# Slc25a10 Uncharacterized protein, Cavia porcellus

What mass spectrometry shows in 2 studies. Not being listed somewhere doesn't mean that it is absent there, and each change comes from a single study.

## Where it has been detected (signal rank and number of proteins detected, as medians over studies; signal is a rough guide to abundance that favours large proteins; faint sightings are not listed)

sclera  no. 1400 of 6100 (1 study)
choroid  no. 1500 of 6700 (1 study)
retina  no. 1700 of 6600 (1 study)
cochlea  no. 760 of 1300 (1 study)